## Aldh18a1 – Delta-1-pyrroline-5-carboxylate synthase, Rattus norvegicus

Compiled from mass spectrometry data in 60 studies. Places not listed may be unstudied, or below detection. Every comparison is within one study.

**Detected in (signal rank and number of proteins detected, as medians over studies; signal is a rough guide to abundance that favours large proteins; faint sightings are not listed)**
INS-1 cells — rank 200 of 5000 (1 study)
cardiac fibroblasts — rank 150 of 2800 (1 study)
INS-1E cells — rank 390 of 6300 (2 studies, 230 to 550)
bone marrow mesenchymal stromal cells — rank 470 of 7300 (1 study)
oligodendrocyte precursor cells — rank 340 of 3400 (1 study)
astrocytes — rank 360 of 3700 (1 study)
heart primordium — rank 660 of 7200 (1 study)
Sertoli cells — rank 550 of 4400 (1 study)
RCS cells — rank 510 of 3400 (1 study)
cortical neurons — rank 520 of 3300 (2 studies, 240 to 800)
primitive heart tube — rank 800 of 7100 (1 study)
cardiomyocyte-neuron co-culture — rank 510 of 2500 (1 study)
R28 cells — rank 670 of 4200 (1 study)
spermatocytes — rank 770 of 4300 (1 study)
NR8383 cells — rank 920 of 6000 (1 study)
cardiomyocytes — rank 750 of 4000 (3 studies, 300 to 2800)
neurointermediate lobe of pituitary — rank 1100 of 7400 (2 studies, 1100 to 1200)
spermatids — rank 920 of 4200 (1 study)
atrial cardiomyocytes — rank 970 of 4400 (1 study)
submandibular gland — rank 1100 of 4700 (1 study)
cultured neuronal cells — rank 1400 of 6300 (1 study)
cerebellar white matter — rank 1400 of 4900 (1 study)
medial prefrontal cortex — rank 1400 of 4500 (1 study)
frontal cortex — rank 1600 of 5800 (2 studies, 1300 to 1900)
biotube graft — rank 870 of 1600 (1 study)
testis — rank 1500 of 4400 (2 studies, 650 to 2300)
brain — rank 1400 of 3600 (4 studies, 670 to 2500)
colon — rank 970 of 1800 (1 study)
thymus — rank 1400 of 3800 (1 study)
cerebellum molecular layer — rank 1600 of 5100 (1 study)
PC12 cells — rank 1600 of 3700 (2 studies, 980 to 2200)
nucleus accumbens — rank 2100 of 5900 (2 studies, 2000 to 2100)
hippocampus — rank 1800 of 4600 (8 studies, middle half 1400 to 2000)
medial amygdala — rank 1900 of 4500 (1 study)
trigeminal ganglion — rank 2000 of 4800 (1 study)
cochlea — rank 1400 of 2000 (1 study)
neocortex — rank 1800 of 3300 (1 study)
spinal cord — rank 2800 of 6700 (2 studies, 2700 to 2900)
lung — rank 3400 of 7600 (2 studies)
heart — rank 3800 of 6700 (1 study)
kidney tubules — rank 3700 of 5900 (1 study)
glomerulus — rank 4200 of 6200 (1 study)
kidney — rank 4700 of 7600 (2 studies, 4200 to 5100)

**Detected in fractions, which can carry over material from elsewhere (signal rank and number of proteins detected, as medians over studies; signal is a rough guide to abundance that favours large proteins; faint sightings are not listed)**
INS-1E cells, nucleus — rank 180 of 9300 (1 study)
cardiomyocytes, membranes and myofilaments — rank 160 of 1500 (1 study)
INS-1E cells, membranes — rank 400 of 9300 (1 study)
L6 myoblasts, membranes — rank 550 of 6200 (1 study)
frontal cortex, synaptosomes — rank 1400 of 6700 (1 study)

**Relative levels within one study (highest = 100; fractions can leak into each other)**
testis 100, skeletal muscle 55, lung 48, kidney 28
microvascular fragment spheroids 100, angiotumoroids 56, tumor cell spheroids 44
fractions of INS-1E cells: nucleus 100, membranes 24, whole 15, cytoplasm 1

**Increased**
Tbx18 transduction vs GFP transduction [neonatal rat ventricular myocytes in culture]: 1.4x (n=5)

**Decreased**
angiotumoroid (tumor cells plus microvascular fragments) vs microvascular fragment spheroid [angiotumoroids of primary rat breast tumor cells co-cultured with adipose-derived microvascular fragments in low-attachment culture vs spheroids of rat adipose-derived microvascular fragments grown in low-attachment culture]: 1.7x (n=4)
3D spheroid culture vs 2D monolayer culture [primary cells from DMBA-induced mammary tumours of female Wistar rats, expanded in culture]: 2x (n=5)

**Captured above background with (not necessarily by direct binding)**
vinculin pull-down vs IgG control [immunoprecipitates from cultured rat cardiomyocytes]: quantified only in Vinculin IP (n=3)

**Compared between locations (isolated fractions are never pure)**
brain vs liver [Rattus norvegicus]: quantified only in brain (n=3)
cardiac fibroblasts vs cardiomyocytes [Rattus norvegicus]: 1.8x higher (n=3)
defect callus with scaffold vs contralateral bone, diabetic rats, 21 days [femoral bone tissue of rats]: 1.4x lower (n=4)
cytoplasm vs total lysate [Rattus norvegicus INS-1E cells]: 130x lower (n=3)
nucleus vs total lysate [Rattus norvegicus INS-1E cells]: 5.6x higher (n=3)
testis vs kidney [Rattus norvegicus]: 3.7x higher (n=4)